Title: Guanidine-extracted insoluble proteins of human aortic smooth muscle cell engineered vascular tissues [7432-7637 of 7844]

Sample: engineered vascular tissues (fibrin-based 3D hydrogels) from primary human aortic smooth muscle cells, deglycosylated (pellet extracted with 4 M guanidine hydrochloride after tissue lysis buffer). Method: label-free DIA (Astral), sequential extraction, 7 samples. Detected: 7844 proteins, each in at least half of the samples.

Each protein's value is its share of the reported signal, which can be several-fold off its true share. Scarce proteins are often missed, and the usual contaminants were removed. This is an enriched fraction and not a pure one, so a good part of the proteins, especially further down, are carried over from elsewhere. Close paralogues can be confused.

7432. ACBD5 [Q5T8D3] | 1.3 ppm, detected in 4 of 7, annotated in: peroxisome
7433. PGK2 [P07205] | 1.3 ppm, detected in 5 of 7, annotated in: cytoplasm
7434. FAM177A1 [Q8N128] | 1.3 ppm, detected in 5 of 7
7435. LRRC8D [Q7L1W4] | 1.3 ppm, detected in 6 of 7, annotated in: cell membrane and endoplasmic reticulum
7436. S1PR2 [O95136] | 1.3 ppm, detected in 6 of 7, annotated in: cell membrane
7437. DCP2 [Q8IU60] | 1.3 ppm, detected in 5 of 7, annotated in: cytoplasm and p-body
7438. CTDSPL [O15194] | 1.3 ppm, detected in 5 of 7, annotated in: nucleus
7439. SAC3D1 [A6NKF1] | 1.3 ppm, detected in 5 of 7, annotated in: cytoplasm and cytoskeleton
7440. XYLT1 [Q86Y38] | 1.3 ppm, detected in 5 of 7, annotated in: Golgi and secreted
7441. SMPD2 [O60906] | 1.3 ppm, detected in 6 of 7, annotated in: cell membrane
7442. PRDM5 [Q9NQX1] | 1.3 ppm, detected in 5 of 7, annotated in: nucleus
7443. TADA3 [O75528] | 1.3 ppm, detected in 5 of 7, annotated in: nucleus
7444. IFNGR1 [P15260] | 1.3 ppm, detected in 6 of 7, annotated in: cell membrane
7445. GALNT16 [Q8N428] | 1.3 ppm, annotated in: Golgi
7446. NEGR1 [Q7Z3B1] | 1.3 ppm, detected in 5 of 7, annotated in: cell membrane
7447. TUT4 [Q5TAX3] | 1.3 ppm, detected in 6 of 7, annotated in: nucleus and cytoplasm
7448. PRCC [Q92733] | 1.3 ppm, detected in 5 of 7, annotated in: nucleus
7449. CBS [P35520] | 1.3 ppm, annotated in: cytoplasm and nucleus
7450. CDK20 [Q8IZL9] | 1.3 ppm, detected in 5 of 7, annotated in: nucleus and cytoplasm
7451. MFSD11 [O43934] | 1.3 ppm, detected in 5 of 7, annotated in: membrane
7452. FBXL6 [Q8N531] | 1.3 ppm, detected in 5 of 7
7453. BACE1 [P56817] | 1.3 ppm, detected in 5 of 7, annotated in: cell membrane and Golgi
7454. CDC26 [Q8NHZ8] | 1.3 ppm, detected in 4 of 7, annotated in: nucleus
7455. PEX3 [P56589] | 1.3 ppm, annotated in: peroxisome
7456. GPATCH4 [Q5T3I0] | 1.3 ppm, detected in 6 of 7
7457. LIN9 [Q5TKA1] | 1.3 ppm, detected in 5 of 7, annotated in: nucleus and nucleoplasm
7458. WDR25 [Q64LD2] | 1.3 ppm, detected in 5 of 7
7459. BSCL2 [Q96G97] | 1.3 ppm, detected in 5 of 7, annotated in: endoplasmic reticulum and lipid droplet
7460. CDC42EP3 [Q9UKI2] | 1.3 ppm, detected in 4 of 7, annotated in: endomembrane system and cytoplasm
7461. SH3RF3 [Q8TEJ3] | 1.3 ppm, detected in 5 of 7
7462. FLRT2 [O43155] | 1.3 ppm, detected in 5 of 7, annotated in: cell membrane and endoplasmic reticulum
7463. HDAC10 [Q969S8] | 1.3 ppm, detected in 6 of 7, annotated in: cytoplasm and nucleus
7464. CEP350 [Q5VT06] | 1.3 ppm, annotated in: cytoplasm and cytoskeleton
7465. SINHCAF [Q9NP50] | 1.3 ppm, detected in 6 of 7, annotated in: nucleus
7466. FSD1 [Q9BTV5] | 1.3 ppm, detected in 4 of 7, annotated in: cytoplasm and cytoskeleton
7467. SEMA7A [O75326] | 1.2 ppm, detected in 5 of 7, annotated in: cell membrane
7468. SLC7A6 [Q92536] | 1.2 ppm, detected in 5 of 7, annotated in: cell membrane
7469. LAGE3 [Q14657] | 1.2 ppm, annotated in: cytoplasm and nucleus
7470. REXO1 [Q8N1G1] | 1.2 ppm, detected in 5 of 7, annotated in: nucleus
7471. ITPK1 [Q13572] | 1.2 ppm, detected in 6 of 7
7472. BNIP3L [O60238] | 1.2 ppm, detected in 4 of 7, annotated in: nucleus and endoplasmic reticulum
7473. SLCO3A1 [Q8HYW2] | 1.2 ppm, detected in 6 of 7, annotated in: basolateral cell membrane and apical cell membrane
7474. ZXDC [Q2QGD7] | 1.2 ppm, annotated in: nucleus
7475. LCA5 [Q86VQ0] | 1.2 ppm, detected in 4 of 7, annotated in: cytoplasm and cytoskeleton
7476. OLFML2B [Q68BL8] | 1.2 ppm, detected in 4 of 7, annotated in: secreted
7477. TRIM24 [O15164] | 1.2 ppm, annotated in: nucleus and cytoplasm
7478. ETS1 [P14921] | 1.2 ppm, detected in 5 of 7, annotated in: nucleus and cytoplasm
7479. MRPL42 [Q9Y6G3] | 1.2 ppm, detected in 4 of 7, annotated in: mitochondrion
7480. RBKS [Q9H477] | 1.2 ppm, detected in 6 of 7, annotated in: cytoplasm and nucleus
7481. S100PBP [Q96BU1] | 1.2 ppm, detected in 5 of 7, annotated in: nucleus
7482. FDX2 [Q05B51] | 1.2 ppm, detected in 5 of 7, annotated in: mitochondrion
7483. GNG5 [P63217] | 1.2 ppm, detected in 5 of 7, annotated in: cell membrane
7484. RALGPS2 [Q86X27] | 1.2 ppm, detected in 5 of 7, annotated in: cytoplasm and cell membrane
7485. ZNF845 [Q96IR2] | 1.2 ppm, detected in 6 of 7, annotated in: nucleus
7486. GLTP [Q9NZD2] | 1.2 ppm, detected in 6 of 7, annotated in: cytoplasm
7487. TTC9C [Q8N5M4] | 1.2 ppm, detected in 4 of 7
7488. CYB5D2 [Q8WUJ1] | 1.2 ppm, detected in 6 of 7, annotated in: secreted
7489. MT1E [P04732] | 1.2 ppm
7490. ZFPM2 [Q8WW38] | 1.2 ppm, detected in 4 of 7, annotated in: nucleus
7491. CRELD2 [Q6UXH1] | 1.2 ppm, detected in 4 of 7, annotated in: endoplasmic reticulum
7492. PJA2 [O43164] | 1.2 ppm, annotated in: cytoplasm and cell membrane
7493. DHRS9 [Q9BPW9] | 1.2 ppm, detected in 4 of 7, annotated in: microsome membrane and endoplasmic reticulum
7494. HACD4 [Q5VWC8] | 1.2 ppm, annotated in: endoplasmic reticulum
7495. RABAC1 [Q9UI14] | 1.2 ppm, detected in 5 of 7, annotated in: cell membrane and cytoplasm
7496. C6orf136 [Q5SQH8] | 1.2 ppm
7497. PARP2 [Q9UGN5] | 1.2 ppm, detected in 6 of 7, annotated in: nucleus and chromosome
7498. TOMM20 [A6H7B1] | 1.2 ppm, detected in 5 of 7, annotated in: mitochondrion
7499. FAM171A2 [A8MVW0] | 1.2 ppm, detected in 6 of 7, annotated in: membrane
7500. DMKN [Q6E0U4] | 1.2 ppm, detected in 5 of 7, annotated in: secreted
7501. GOT1 [P17174] | 1.2 ppm, detected in 5 of 7, annotated in: cytoplasm
7502. GON4L [Q3T8J9] | 1.2 ppm, detected in 6 of 7, annotated in: nucleus
7503. INSIG1 [O15503] | 1.2 ppm, detected in 5 of 7, annotated in: endoplasmic reticulum
7504. ZNF331 [Q9NQX6] | 1.2 ppm, annotated in: nucleus
7505. WHR1 [P49842] | 1.2 ppm, detected in 5 of 7, annotated in: nucleus and cytoplasm
7506. ADAMTS15 [Q8TE58] | 1.2 ppm, detected in 4 of 7, annotated in: secreted and extracellular space
7507. BTG3 [Q14201] | 1.2 ppm, detected in 6 of 7
7508. DNAJC14 [Q6Y2X3] | 1.2 ppm, detected in 4 of 7, annotated in: endoplasmic reticulum
7509. STX17 [P56962] | 1.2 ppm, detected in 5 of 7, annotated in: endoplasmic reticulum and smooth endoplasmic reticulum membrane
7510. GTPBP8 [Q8N3Z3] | 1.2 ppm, detected in 5 of 7
7511. DOCK2 [Q92608] | 1.2 ppm, detected in 4 of 7, annotated in: endomembrane system and cytoplasm
7512. GLB1L [Q6UWU2] | 1.2 ppm, detected in 4 of 7, annotated in: secreted
7513. SEC61A2 [Q2KHX4] | 1.2 ppm, detected in 5 of 7, annotated in: endoplasmic reticulum
7514. OGFOD2 [Q6N063] | 1.2 ppm
7515. MYCBP [Q2TBP7] | 1.2 ppm, detected in 4 of 7, annotated in: cytoplasm and nucleus
7516. ZNRF2 [Q8NHG8] | 1.2 ppm, detected in 5 of 7, annotated in: endosome membrane and lysosome
7517. OASL [Q15646] | 1.2 ppm, detected in 4 of 7, annotated in: nucleus and nucleolus
7518. TMEM39A [Q0VCF5] | 1.2 ppm, detected in 4 of 7, annotated in: endoplasmic reticulum
7519. ZNF746 [Q6NUN9] | 1.2 ppm, annotated in: cytoplasm and nucleus
7520. WSB2 [Q9NYS7] | 1.2 ppm, detected in 6 of 7
7521. MED11 [Q32L03] | 1.2 ppm, annotated in: nucleus
7522. RPS6KA5 [O75582] | 1.1 ppm, detected in 6 of 7, annotated in: nucleus and cytoplasm
7523. HEMK1 [Q9Y5R4] | 1.1 ppm, detected in 5 of 7, annotated in: mitochondrion
7524. TATDN2 [Q93075] | 1.1 ppm, detected in 4 of 7, annotated in: nucleus
7525. FAM124A [Q86V42] | 1.1 ppm, detected in 5 of 7
7526. RLIG1 [Q8N999] | 1.1 ppm, detected in 6 of 7
7527. MSL3 [Q8N5Y2] | 1.1 ppm, annotated in: nucleus
7528. ABAT [P80404] | 1.1 ppm, detected in 6 of 7, annotated in: mitochondrion
7529. BICRA [Q9NZM4] | 1.1 ppm, detected in 5 of 7, annotated in: nucleus
7530. STARD4 [Q96DR4] | 1.1 ppm, detected in 4 of 7
7531. TAB3 [Q8N5C8] | 1.1 ppm, detected in 6 of 7
7532. GCFC2 [P16383] | 1.1 ppm, detected in 6 of 7, annotated in: nucleus and nucleoplasm
7533. JARID2 [Q92833] | 1.1 ppm, detected in 4 of 7, annotated in: nucleus
7534. FAM118A [Q9NWS6] | 1.1 ppm, detected in 5 of 7, annotated in: membrane
7535. C15orf61 [A6NNL5] | 1.1 ppm, detected in 5 of 7, annotated in: secreted
7536. CCN4 [O95388] | 1.1 ppm, detected in 4 of 7, annotated in: secreted
7537. ATOSB [Q7L5A3] | 1.1 ppm, detected in 5 of 7, annotated in: nucleus
7538. TMEM161A [Q9NX61] | 1.1 ppm, detected in 6 of 7, annotated in: membrane
7539. MTMR11 [A4FU01] | 1.1 ppm, detected in 6 of 7
7540. FZR1 [Q9UM11] | 1.1 ppm, detected in 5 of 7, annotated in: nucleus and cytoplasm
7541. OSBPL6 [Q9BZF3] | 1.1 ppm, detected in 4 of 7, annotated in: cytoplasm and cytosol
7542. NSUN3 [Q9H649] | 1.1 ppm, detected in 5 of 7, annotated in: mitochondrion
7543. NOVA2 [Q9UNW9] | 1.1 ppm, detected in 5 of 7, annotated in: nucleus
7544. ZNF555 [Q8NEP9] | 1.1 ppm, detected in 5 of 7, annotated in: nucleus
7545. ZDHHC2 [Q9UIJ5] | 1.1 ppm, detected in 5 of 7, annotated in: postsynaptic density and postsynaptic recycling endosome membrane
7546. A2ML1 [A8K2U0] | 1.1 ppm, detected in 5 of 7, annotated in: secreted
7547. CLCA2 [Q9UQC9] | 1.1 ppm, detected in 4 of 7, annotated in: cell membrane and basal cell membrane
7548. CCSER2 [Q9H7U1] | 1.1 ppm, annotated in: cytoplasm and cytoskeleton
7549. TTI2 [Q6NXR4] | 1.1 ppm, detected in 6 of 7
7550. RARRES2 [Q99969] | 1.1 ppm, detected in 4 of 7, annotated in: secreted
7551. UBQLN1 [Q9UMX0] | 1.1 ppm, detected in 5 of 7, annotated in: cytoplasm and nucleus
7552. PGAP4 [Q9BRR3] | 1.1 ppm, detected in 4 of 7, annotated in: Golgi
7553. DENND5B [Q6ZUT9] | 1.1 ppm, detected in 5 of 7, annotated in: membrane
7554. ZNF131 [P52739] | 1.1 ppm, detected in 5 of 7, annotated in: nucleus
7555. BRD8 [Q9H0E9] | 1.1 ppm, detected in 5 of 7, annotated in: nucleus
7556. ZFAND5 [O76080] | 1.1 ppm, detected in 4 of 7, annotated in: cytoplasm
7557. SEMA3B [Q13214] | 1.1 ppm, detected in 5 of 7, annotated in: secreted and endoplasmic reticulum
7558. ZFP82 [Q8N141] | 1.1 ppm, annotated in: nucleus
7559. IFT46 [Q1LZB4] | 1.1 ppm, detected in 5 of 7, annotated in: cytoplasm and cytoskeleton
7560. ZYG11B [Q9C0D3] | 1 ppm, detected in 5 of 7, annotated in: cytoplasm
7561. ADCY7 [P51828] | 1 ppm, detected in 5 of 7, annotated in: membrane
7562. HAUS1 [Q96CS2] | 1 ppm, detected in 4 of 7, annotated in: cytoplasm and cytoskeleton
7563. COMP [P49747] | 1 ppm, detected in 4 of 7, annotated in: secreted and extracellular space
7564. KIF20A [O95235] | 1 ppm, annotated in: Golgi and cytoplasm
7565. PRKAR1B [P31321] | 1 ppm, detected in 4 of 7, annotated in: cell membrane
7566. ANKRD26 [Q9UPS8] | 1 ppm, detected in 5 of 7
7567. FMNL1 [O95466] | 1 ppm, detected in 4 of 7, annotated in: cytoplasm and cell membrane
7568. ULBP3 [Q9BZM4] | 1 ppm, detected in 5 of 7, annotated in: cell membrane
7569. CETN2 [P41208] | 1 ppm, detected in 5 of 7, annotated in: cytoplasm and cytoskeleton
7570. PPM1H [Q9ULR3] | 1 ppm, detected in 5 of 7, annotated in: nucleus and cytoplasm
7571. CLUAP1 [Q96AJ1] | 1 ppm, detected in 4 of 7, annotated in: cell projection and cilium
7572. FOXP1 [Q9H334] | 1 ppm, detected in 5 of 7, annotated in: nucleus
7573. PCNX3 [Q9H6A9] | 1 ppm, annotated in: membrane
7574. MTSS2 [Q765P7] | 1 ppm, detected in 5 of 7, annotated in: cytoplasm and cell projection
7575. FZD8 [Q9H461] | 1 ppm, detected in 5 of 7, annotated in: membrane and Golgi
7576. SPTLC3 [Q9NUV7] | 1 ppm, detected in 5 of 7, annotated in: endoplasmic reticulum
7577. ZNF805 [Q5CZA5] | 1 ppm, detected in 6 of 7, annotated in: nucleus
7578. PHACTR4 [Q8IZ21] | 1 ppm, detected in 5 of 7, annotated in: cytoplasm and cell projection
7579. SIX5 [Q8N196] | 1 ppm, detected in 4 of 7, annotated in: cytoplasm and nucleus
7580. FAM136A [Q96C01] | 1 ppm, detected in 4 of 7
7581. HEATR6 [Q6AI08] | 1 ppm
7582. LHFPL6 [Q9Y693] | 1 ppm, detected in 4 of 7, annotated in: membrane
7583. DUSP14 [O95147] | 1 ppm, detected in 4 of 7
7584. GTF2E1 [P29083] | 1 ppm, detected in 6 of 7, annotated in: nucleus
7585. UBXN8 [O00124] | 1 ppm, detected in 5 of 7, annotated in: endoplasmic reticulum
7586. FAT4 [Q6V0I7] | 1 ppm, detected in 6 of 7, annotated in: membrane
7587. UST [Q9Y2C2] | 0.99 ppm, detected in 4 of 7, annotated in: Golgi
7588. TIMM8B [Q3SZ93] | 0.99 ppm, detected in 5 of 7, annotated in: mitochondrion
7589. MAB21L1 [A4FV14] | 0.99 ppm, detected in 4 of 7, annotated in: nucleus
7590. ANKRD10 [Q9NXR5] | 0.99 ppm, detected in 6 of 7
7591. CHCHD4 [Q8N4Q1] | 0.99 ppm, detected in 5 of 7, annotated in: mitochondrion
7592. WDR89 [Q96FK6] | 0.99 ppm, detected in 5 of 7
7593. WTIP [A6NIX2] | 0.98 ppm, detected in 5 of 7, annotated in: cell junction and adherens junction
7594. CNOT8 [Q9UFF9] | 0.98 ppm, detected in 5 of 7, annotated in: cytoplasm and nucleus
7595. HOMER1 [Q2KJ56] | 0.98 ppm, detected in 5 of 7, annotated in: cytoplasm and postsynaptic density
7596. SPOP [O43791] | 0.98 ppm, detected in 4 of 7, annotated in: nucleus and cytoplasm
7597. LENG1 [Q96BZ8] | 0.98 ppm, detected in 4 of 7
7598. CDKN1B [P46527] | 0.98 ppm, detected in 5 of 7, annotated in: nucleus and cytoplasm
7599. SGIP1 [Q9BQI5] | 0.98 ppm, detected in 5 of 7, annotated in: membrane and clathrin-coated pit
7600. ZFP62 [Q8NB50] | 0.98 ppm, annotated in: nucleus
7601. CDKN2C [P42773] | 0.97 ppm, detected in 4 of 7
7602. CHRAC1 [Q9NRG0] | 0.97 ppm, detected in 5 of 7, annotated in: nucleus
7603. ZNF521 [Q96K83] | 0.97 ppm, detected in 4 of 7, annotated in: nucleus
7604. TCTN2 [Q96GX1] | 0.97 ppm, detected in 5 of 7, annotated in: membrane and cytoplasm
7605. SDC3 [O75056] | 0.96 ppm, detected in 5 of 7, annotated in: cell membrane
7606. TMEM39B [Q17QW2] | 0.96 ppm, detected in 4 of 7, annotated in: endoplasmic reticulum
7607. HLA-DRA [P01903] | 0.96 ppm, detected in 4 of 7, annotated in: cell membrane and endoplasmic reticulum
7608. USP42 [Q9H9J4] | 0.96 ppm, detected in 4 of 7
7609. CHMP6 [Q96FZ7] | 0.95 ppm, detected in 4 of 7, annotated in: endomembrane system and endosome membrane
7610. CLIC3 [O95833] | 0.95 ppm, detected in 6 of 7, annotated in: nucleus and membrane
7611. UBE2G1 [P62253] | 0.95 ppm, detected in 4 of 7
7612. AFTPH [Q6ULP2] | 0.95 ppm, detected in 5 of 7, annotated in: cytoplasm and perinuclear region
7613. TRAPPC6A [O75865] | 0.95 ppm, detected in 4 of 7, annotated in: Golgi and endoplasmic reticulum
7614. CCDC174 [Q6PII3] | 0.95 ppm, detected in 4 of 7, annotated in: nucleus
7615. HIVEP1 [P15822] | 0.95 ppm, detected in 5 of 7, annotated in: nucleus and cytoplasm
7616. RTN2 [O75298] | 0.95 ppm, detected in 4 of 7, annotated in: endoplasmic reticulum and sarcoplasmic reticulum membrane
7617. ARHGAP32 [A7KAX9] | 0.95 ppm, detected in 5 of 7, annotated in: postsynaptic density and cell projection
7618. KCTD2 [Q14681] | 0.94 ppm, detected in 5 of 7
7619. ELF2 [Q15723] | 0.94 ppm, detected in 5 of 7, annotated in: nucleus
7620. NCOA1 [Q15788] | 0.94 ppm, detected in 4 of 7, annotated in: nucleus
7621. UBR7 [Q8N806] | 0.94 ppm, detected in 4 of 7
7622. ARHGAP44 [Q17R89] | 0.94 ppm, detected in 5 of 7, annotated in: cell projection and dendritic spine
7623. METTL25 [Q8N6Q8] | 0.94 ppm, detected in 4 of 7
7624. BTN3A1 [O00481] | 0.93 ppm, detected in 5 of 7, annotated in: cell membrane
7625. ICAM5 [Q9UMF0] | 0.93 ppm, detected in 4 of 7, annotated in: membrane
7626. TIMM10B [Q9Y5J6] | 0.93 ppm, detected in 6 of 7, annotated in: mitochondrion
7627. CNST [Q6PJW8] | 0.93 ppm, annotated in: cell membrane and Golgi
7628. TP53 [P04637] | 0.93 ppm, detected in 5 of 7, annotated in: cytoplasm and nucleus
7629. HEXIM2 [Q96MH2] | 0.92 ppm, detected in 5 of 7, annotated in: nucleus
7630. BNIP3 [Q12983] | 0.92 ppm, detected in 5 of 7, annotated in: mitochondrion
7631. SLC16A7 [O60669] | 0.92 ppm, detected in 6 of 7, annotated in: cell membrane and basolateral cell membrane
7632. MKS1 [Q9NXB0] | 0.92 ppm, detected in 4 of 7, annotated in: cytoplasm and cytoskeleton
7633. MINDY2 [Q8NBR6] | 0.92 ppm, detected in 4 of 7
7634. CYBA [P13498] | 0.92 ppm, detected in 6 of 7, annotated in: cell membrane
7635. KLF12 [Q9Y4X4] | 0.92 ppm, detected in 4 of 7, annotated in: nucleus
7636. QSER1 [Q2KHR3] | 0.92 ppm, detected in 6 of 7, annotated in: chromosome
7637. SGK3 [Q96BR1] | 0.92 ppm, detected in 6 of 7, annotated in: cytoplasmic vesicle and early endosome